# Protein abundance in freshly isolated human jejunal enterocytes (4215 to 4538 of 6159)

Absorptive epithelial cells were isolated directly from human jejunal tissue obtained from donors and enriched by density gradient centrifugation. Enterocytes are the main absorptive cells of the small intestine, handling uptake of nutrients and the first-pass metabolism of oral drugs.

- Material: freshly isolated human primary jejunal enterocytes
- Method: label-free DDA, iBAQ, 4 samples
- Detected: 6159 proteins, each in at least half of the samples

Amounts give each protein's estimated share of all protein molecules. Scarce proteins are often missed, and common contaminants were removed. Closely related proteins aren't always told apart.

NAA10 [P41227]: 3.6 ppm; DOP1B [Q9Y3R5]: 3.6 ppm; MRS2 [Q9HD23]: 3.6 ppm, seen in 3 of 4; ANKMY2 [Q8IV38]: 3.6 ppm; APOBR [Q0VD83]: 3.6 ppm; STK38 [Q15208]: 3.6 ppm; BCAP29 [Q9UHQ4]: 3.6 ppm; DTX3L [Q8TDB6]: 3.6 ppm; SLC66A3 [Q8N755]: 3.6 ppm, seen in 3 of 4; ANO6 [Q4KMQ2]: 3.6 ppm; PUM3 [Q15397]: 3.5 ppm; AARSD1 [Q9BTE6]: 3.5 ppm, seen in 3 of 4; BCAR1 [P56945]: 3.5 ppm; APIP [Q96GX9]: 3.5 ppm.
Wdr82 [Q8BFQ4]: 3.5 ppm; NAA15 [Q9BXJ9]: 3.5 ppm; ASH2L [Q9UBL3]: 3.5 ppm; GOLGA5 [Q8TBA6]: 3.5 ppm; ACSL4 [O60488]: 3.5 ppm; PSEN1 [P49768]: 3.5 ppm, seen in 2 of 4; MRM3 [Q9HC36]: 3.5 ppm; CTDP1 [Q9Y5B0]: 3.5 ppm; CTBS [Q01459]: 3.5 ppm; EXOSC3 [Q9NQT5]: 3.5 ppm; ACP6 [Q9NPH0]: 3.5 ppm, seen in 3 of 4; FAM185A [Q8N0U4]: 3.5 ppm, seen in 3 of 4; MRPS33 [Q9Y291]: 3.5 ppm, seen in 3 of 4; RACGAP1 [Q9H0H5]: 3.5 ppm, seen in 3 of 4.
TANGO2 [Q6ICL3]: 3.5 ppm; ST6GALNAC1 [Q9NSC7]: 3.5 ppm; KRTCAP3 [Q53RY4]: 3.5 ppm, seen in 2 of 4; PLPP3 [O14495]: 3.4 ppm, seen in 3 of 4; RGS10 [O43665]: 3.4 ppm; TEFM [Q96QE5]: 3.4 ppm; STXBP5 [Q5T5C0]: 3.4 ppm; ITLN2 [Q8WWU7]: 3.4 ppm, seen in 2 of 4; RCSD1 [Q6JBY9]: 3.4 ppm, seen in 3 of 4; PRR5 [P85299]: 3.4 ppm; BCL3 [P20749]: 3.4 ppm, seen in 2 of 4; UNC119B [A6NIH7]: 3.4 ppm, seen in 2 of 4; SRD5A3 [Q9H8P0]: 3.4 ppm, seen in 3 of 4; ATP2C1 [P98194]: 3.4 ppm.
RNF113A [O15541]: 3.4 ppm; TFIP11 [Q9UBB9]: 3.4 ppm; SLC9A1 [P19634]: 3.4 ppm; PSENEN [Q9NZ42]: 3.4 ppm, seen in 2 of 4; CWC22 [Q9HCG8]: 3.4 ppm; LCP2 [Q13094]: 3.4 ppm; PLS3 [P13797]: 3.4 ppm; LIMS1 [P48059]: 3.4 ppm; LRRC75A [Q8NAA5]: 3.4 ppm, seen in 3 of 4; ATG4A [Q8WYN0]: 3.4 ppm, seen in 3 of 4; CRNKL1 [Q9BZJ0]: 3.4 ppm; CHMP2B [Q9UQN3]: 3.4 ppm; C2CD5 [Q86YS7]: 3.4 ppm; PLBD2 [Q8NHP8]: 3.4 ppm, seen in 3 of 4.
PRPF3 [O43395]: 3.4 ppm; CDK11B/CDK11A [P21127]: 3.4 ppm; EXOSC2 [Q13868]: 3.4 ppm; ENOSF1 [Q7L5Y1]: 3.4 ppm; RTN3 [O95197]: 3.4 ppm; Uxs1 [Q91XL3]: 3.3 ppm, seen in 3 of 4; MINPP1 [Q9UNW1]: 3.3 ppm; FAM83B [Q5T0W9]: 3.3 ppm; LSM14B [Q9BX40]: 3.3 ppm, seen in 3 of 4; NAGS [Q8N159]: 3.3 ppm, seen in 3 of 4; MGME1 [Q9BQP7]: 3.3 ppm; PLD1 [Q13393]: 3.3 ppm; REPS1 [Q96D71]: 3.3 ppm; LCK [P06239]: 3.3 ppm.
ADO [Q96SZ5]: 3.3 ppm, seen in 3 of 4; MARCKSL1 [P49006]: 3.3 ppm; VPS13A [Q96RL7]: 3.3 ppm; SPECC1 [Q5M775]: 3.3 ppm; DYNC2I1 [Q8WVS4]: 3.3 ppm, seen in 2 of 4; IFI16 [Q16666]: 3.3 ppm; QRSL1 [Q9H0R6]: 3.3 ppm; CDK6 [Q00534]: 3.3 ppm, seen in 3 of 4; GTPBP4 [Q9BZE4]: 3.3 ppm; ENO2 [P09104]: 3.3 ppm; GRAMD2B [Q96HH9]: 3.3 ppm; DNAJC17 [Q9NVM6]: 3.3 ppm, seen in 3 of 4; GCNT3 [O95395]: 3.3 ppm; NELFA [Q9H3P2]: 3.3 ppm.
TRIP12 [Q14669]: 3.3 ppm; BSPRY [Q5W0U4]: 3.3 ppm, seen in 2 of 4; PCTP [Q9UKL6]: 3.3 ppm, seen in 3 of 4; CCDC28A [Q8IWP9]: 3.2 ppm; SNX17 [Q15036]: 3.2 ppm; BORCS5 [Q969J3]: 3.2 ppm, seen in 3 of 4; EPDR1 [Q9UM22]: 3.2 ppm, seen in 2 of 4; GCNT4 [Q9P109]: 3.2 ppm; CLPB [Q9H078]: 3.2 ppm; RBM12B [Q8IXT5]: 3.2 ppm, seen in 3 of 4; TRIM15 [Q9C019]: 3.2 ppm, seen in 3 of 4; PARP14 [Q460N5]: 3.2 ppm; B3GNT7 [Q8NFL0]: 3.2 ppm, seen in 3 of 4; ALG13 [Q9NP73]: 3.2 ppm.
GMIP [Q9P107]: 3.2 ppm, seen in 3 of 4; MYLK [Q15746]: 3.2 ppm; STK11IP [Q8N1F8]: 3.2 ppm, seen in 3 of 4; CD99 [P14209]: 3.2 ppm, seen in 2 of 4; Tspan3 [Q9QY33]: 3.2 ppm, seen in 2 of 4; ARID1A [O14497]: 3.2 ppm; IPO4 [Q8TEX9]: 3.2 ppm; SPINT2 [O43291]: 3.2 ppm, seen in 2 of 4; KIAA1671 [Q9BY89]: 3.1 ppm; FAM83G [A6ND36]: 3.1 ppm; HEXIM1 [O94992]: 3.1 ppm; ANKS1A [Q92625]: 3.1 ppm; ANAPC1 [Q9H1A4]: 3.1 ppm; GLMN [Q92990]: 3.1 ppm.
ZMIZ2 [Q8NF64]: 3.1 ppm, seen in 2 of 4; RBFOX2/RBFOX1/RBFOX3 [O43251]: 3.1 ppm, seen in 3 of 4; TRIP4 [Q15650]: 3.1 ppm; FMR1 [Q06787]: 3.1 ppm; Tle3 [Q08122]: 3.1 ppm; HAT1 [O14929]: 3.1 ppm, seen in 3 of 4; DOCK6 [Q96HP0]: 3.1 ppm; TMEM62 [Q0P6H9]: 3.1 ppm; EHBP1L1 [Q8N3D4]: 3.1 ppm; EFNB1 [P98172]: 3.1 ppm; MYBBP1A [Q9BQG0]: 3.1 ppm; MTRF1L [Q9UGC7]: 3.1 ppm; SARAF [Q96BY9]: 3.1 ppm, seen in 3 of 4; Eed [Q921E6]: 3.1 ppm, seen in 3 of 4.
MNAT1 [P51948]: 3.1 ppm, seen in 3 of 4; TMEM69 [Q5SWH9]: 3.1 ppm, seen in 2 of 4; HDAC2 [Q92769]: 3.1 ppm; XPC [Q01831]: 3.1 ppm; SLC35E2B [P0CK96]: 3.1 ppm, seen in 3 of 4; ACAP2 [Q15057]: 3.1 ppm; CLIP1 [P30622]: 3.1 ppm; DLGAP4 [Q9Y2H0]: 3.1 ppm; PLXDC2 [Q6UX71]: 3.1 ppm, seen in 2 of 4; PEX1 [O43933]: 3.1 ppm; TTC9C [Q8N5M4]: 3.1 ppm, seen in 3 of 4; PLCG1 [P19174]: 3.1 ppm; P2RX4 [Q99571]: 3.1 ppm; STK10 [O94804]: 3.1 ppm.
KRR1 [Q13601]: 3.1 ppm; FKBP5 [Q13451]: 3.1 ppm; IFRD2 [Q12894]: 3.1 ppm, seen in 3 of 4; SETD9 [Q8NE22]: 3 ppm, seen in 3 of 4; EXOC3L4 [Q17RC7]: 3 ppm, seen in 3 of 4; RAB11FIP3 [O75154]: 3 ppm; TMEM214 [Q6NUQ4]: 3 ppm; CEACAM6 [P40199]: 3 ppm, seen in 2 of 4; ADGRE5 [P48960]: 3 ppm, seen in 3 of 4; PRCC [Q92733]: 3 ppm, seen in 3 of 4; NOL7 [Q9UMY1]: 3 ppm; PEX10 [O60683]: 3 ppm, seen in 2 of 4; FNBP1 [Q96RU3]: 3 ppm; TRIM23 [P36406]: 3 ppm, seen in 2 of 4.
CRLF3 [Q8IUI8]: 3 ppm; EEIG1 [Q5T9C2]: 3 ppm; DENND1A [Q8TEH3]: 3 ppm; FHIP2B [Q86V87]: 3 ppm; ATE1 [O95260]: 3 ppm, seen in 3 of 4; FEN1 [P39748]: 3 ppm; TXLNA [P40222]: 3 ppm; TBC1D2 [Q9BYX2]: 3 ppm, seen in 3 of 4; Rbm5 [Q91YE7]: 3 ppm; EARS2 [Q5JPH6]: 3 ppm; GRK6 [P43250]: 3 ppm; HEATR6 [Q6AI08]: 3 ppm; ZNF787 [Q6DD87]: 3 ppm, seen in 2 of 4; HLA-DQB1 [P01920]: 3 ppm, seen in 2 of 4.
LPXN [O60711]: 3 ppm; Slc25a36 [Q922G0]: 3 ppm, seen in 2 of 4; NACC1 [Q96RE7]: 3 ppm, seen in 3 of 4; GDE1 [Q9NZC3]: 3 ppm, seen in 3 of 4; RNF14 [Q9UBS8]: 3 ppm; PEA15 [Q15121]: 3 ppm; CFDP1 [Q9UEE9]: 3 ppm; RIMOC1 [A6NDU8]: 3 ppm; DIAPH2 [O60879]: 3 ppm; RBM27 [Q9P2N5]: 3 ppm; PEX5 [P50542]: 2.9 ppm, seen in 3 of 4; CLN5 [O75503]: 2.9 ppm; MYO5C [Q9NQX4]: 2.9 ppm; SLC4A2 [P04920]: 2.9 ppm.
GPALPP1 [Q8IXQ4]: 2.9 ppm; ERLEC1 [Q96DZ1]: 2.9 ppm; LSG1 [Q9H089]: 2.9 ppm; CCDC43 [Q96MW1]: 2.9 ppm; CRB3 [Q9BUF7]: 2.9 ppm, seen in 3 of 4; NIFK [Q9BYG3]: 2.9 ppm; VAMP4 [O75379]: 2.9 ppm; ABCB6 [Q9NP58]: 2.9 ppm, seen in 3 of 4; EXOC2 [Q96KP1]: 2.9 ppm; ARHGAP4 [P98171]: 2.9 ppm, seen in 3 of 4; GUF1 [Q8N442]: 2.9 ppm; RNF123 [Q5XPI4]: 2.9 ppm, seen in 3 of 4; ZPR1 [O75312]: 2.9 ppm; Cyth3/Cyth2 [O08967]: 2.9 ppm, seen in 2 of 4.
WDR12 [Q9GZL7]: 2.9 ppm; AACS [Q86V21]: 2.9 ppm, seen in 3 of 4; SAP130 [Q9H0E3]: 2.9 ppm; TCF25 [Q9BQ70]: 2.9 ppm, seen in 3 of 4; SLC30A10 [Q6XR72]: 2.9 ppm, seen in 2 of 4; CDK9 [P50750]: 2.9 ppm; Celf2 [Q9Z0H4]: 2.9 ppm; ISY1 [Q9ULR0]: 2.9 ppm; IRF2BP2 [Q7Z5L9]: 2.9 ppm; KCNJ13 [O60928]: 2.9 ppm, seen in 2 of 4; EVPL [Q92817]: 2.9 ppm; PIK3C2A [O00443]: 2.8 ppm; EXOSC5 [Q9NQT4]: 2.8 ppm, seen in 2 of 4; RRS1 [Q15050]: 2.8 ppm.
SLC35D1 [Q9NTN3]: 2.8 ppm; BCL7C [Q8WUZ0]: 2.8 ppm, seen in 2 of 4; CHKA [P35790]: 2.8 ppm, seen in 2 of 4; AMACR [Q9UHK6]: 2.8 ppm, seen in 3 of 4; SLC25A40 [Q8TBP6]: 2.8 ppm; HNRNPCL4/HNRNPCL3/HNRNPCL1/… [P0DMR1]: 2.8 ppm, seen in 2 of 4; SPATA20 [Q8TB22]: 2.8 ppm; PALD1 [Q9ULE6]: 2.8 ppm; DHRSX [Q8N5I4]: 2.8 ppm, seen in 2 of 4; IGFBP3 [P17936]: 2.8 ppm, seen in 3 of 4; USP47 [Q96K76]: 2.8 ppm; PPP2R5C [Q13362]: 2.8 ppm, seen in 2 of 4; INTS1 [Q8N201]: 2.8 ppm; STK16 [O75716]: 2.8 ppm, seen in 2 of 4.
TBC1D9B [Q66K14]: 2.8 ppm; DCAKD [Q8WVC6]: 2.8 ppm, seen in 3 of 4; ZDHHC5 [Q9C0B5]: 2.8 ppm; UBTF [P17480]: 2.8 ppm; NPNT [Q6UXI9]: 2.8 ppm; RNMT [O43148]: 2.8 ppm; MANBAL [Q9NQG1]: 2.7 ppm, seen in 3 of 4; SESN2 [P58004]: 2.7 ppm, seen in 2 of 4; EEFSEC [P57772]: 2.7 ppm; RNFT1 [Q5M7Z0]: 2.7 ppm, seen in 2 of 4; BCLAF1 [Q9NYF8]: 2.7 ppm; PPP2R1B [P30154]: 2.7 ppm; Nrf1 [Q9WU00]: 2.7 ppm, seen in 3 of 4; SLC2A12 [Q8TD20]: 2.7 ppm.
C1GALT1 [Q9NS00]: 2.7 ppm, seen in 3 of 4; DES [P17661]: 2.7 ppm; PPIL4 [Q8WUA2]: 2.7 ppm; HBS1L [Q9Y450]: 2.7 ppm; NOC4L [Q9BVI4]: 2.7 ppm; NUP188 [Q5SRE5]: 2.7 ppm; VPS33A [Q96AX1]: 2.7 ppm; HTATSF1 [O43719]: 2.7 ppm; BCO1 [Q9HAY6]: 2.7 ppm; VPS53 [Q5VIR6]: 2.7 ppm; BGN [P21810]: 2.7 ppm, seen in 2 of 4; PTPN9 [P43378]: 2.7 ppm, seen in 3 of 4; MRPL51 [Q4U2R6]: 2.7 ppm, seen in 2 of 4; MAST3 [O60307]: 2.7 ppm.
TNFAIP8 [O95379]: 2.7 ppm, seen in 2 of 4; COIL [P38432]: 2.7 ppm; CCDC9 [Q9Y3X0]: 2.7 ppm, seen in 2 of 4; MTO1 [Q9Y2Z2]: 2.7 ppm, seen in 3 of 4; CA12 [O43570]: 2.7 ppm, seen in 2 of 4; IFIT5 [Q13325]: 2.7 ppm; RPRD2 [Q5VT52]: 2.7 ppm; BIN2 [Q9UBW5]: 2.7 ppm; RNF20 [Q5VTR2]: 2.7 ppm; ILKAP [Q9H0C8]: 2.7 ppm; DBN1 [Q16643]: 2.7 ppm; EXOSC1 [Q9Y3B2]: 2.7 ppm, seen in 3 of 4; GDAP1 [Q8TB36]: 2.7 ppm, seen in 3 of 4; FASTKD1 [Q53R41]: 2.7 ppm, seen in 3 of 4.
CSNK1G3 [Q9Y6M4]: 2.7 ppm, seen in 3 of 4; MAN1B1 [Q9UKM7]: 2.7 ppm, seen in 3 of 4; CALCOCO2 [Q13137]: 2.6 ppm; DNAJC25 [Q9H1X3]: 2.6 ppm, seen in 3 of 4; SLC12A9 [Q9BXP2]: 2.6 ppm, seen in 2 of 4; RAP1GDS1 [P52306]: 2.6 ppm; CNOT10 [Q9H9A5]: 2.6 ppm; CCDC97 [Q96F63]: 2.6 ppm, seen in 2 of 4; SETD3 [Q86TU7]: 2.6 ppm; STX10 [O60499]: 2.6 ppm, seen in 2 of 4; RCOR1 [Q9UKL0]: 2.6 ppm; LUC7L [Q9NQ29]: 2.6 ppm; SHOC2 [Q9UQ13]: 2.6 ppm; PIK3R1 [P27986]: 2.6 ppm.
DDR1 [Q08345]: 2.6 ppm; EML3 [Q32P44]: 2.6 ppm, seen in 2 of 4; YRDC [Q86U90]: 2.6 ppm, seen in 2 of 4; FBXW9 [Q5XUX1]: 2.6 ppm, seen in 3 of 4; MAN1A2 [O60476]: 2.6 ppm; TNS3 [Q68CZ2]: 2.6 ppm; DHCR24 [Q15392]: 2.6 ppm, seen in 3 of 4; SLC25A19 [Q9HC21]: 2.6 ppm, seen in 3 of 4; UBXN7 [O94888]: 2.6 ppm; PIN4 [Q9Y237]: 2.6 ppm, seen in 2 of 4; AAMP [Q13685]: 2.6 ppm; UNC13D [Q70J99]: 2.6 ppm; RFC3 [P40938]: 2.6 ppm; CAPN15 [O75808]: 2.6 ppm, seen in 3 of 4.
PROM1 [O43490]: 2.6 ppm, seen in 3 of 4; CUL1 [Q13616]: 2.6 ppm; RGP1 [Q92546]: 2.6 ppm, seen in 2 of 4; NOC2L [Q9Y3T9]: 2.6 ppm; ABCD4 [O14678]: 2.6 ppm, seen in 3 of 4; USP12 [O75317]: 2.6 ppm, seen in 2 of 4; RTF2 [Q9BY42]: 2.6 ppm, seen in 3 of 4; TXNDC9 [O14530]: 2.6 ppm; MRGBP [Q9NV56]: 2.6 ppm, seen in 3 of 4; TAF4 [O00268]: 2.5 ppm, seen in 3 of 4; YTHDC1 [Q96MU7]: 2.5 ppm; THOC1 [Q96FV9]: 2.5 ppm, seen in 3 of 4; PUM1 [Q14671]: 2.5 ppm; STAT4 [Q14765]: 2.5 ppm, seen in 3 of 4.
AGAP3 [Q96P47]: 2.5 ppm, seen in 3 of 4; SOS1 [Q07889]: 2.5 ppm; MAPKBP1 [O60336]: 2.5 ppm; SLC19A3 [Q9BZV2]: 2.5 ppm, seen in 3 of 4; PARN [O95453]: 2.5 ppm; BCR [P11274]: 2.5 ppm; SPON1 [Q9HCB6]: 2.5 ppm; MED25 [Q71SY5]: 2.5 ppm, seen in 3 of 4; PTPRF [P10586]: 2.5 ppm; STUB1 [Q9UNE7]: 2.5 ppm; TPPP3 [Q9BW30]: 2.5 ppm; MLKL [Q8NB16]: 2.5 ppm, seen in 2 of 4; INTS12 [Q96CB8]: 2.5 ppm; NCK1 [P16333]: 2.5 ppm, seen in 3 of 4.
PYCR2 [Q96C36]: 2.5 ppm, seen in 3 of 4; RPP25L [Q8N5L8]: 2.5 ppm, seen in 2 of 4.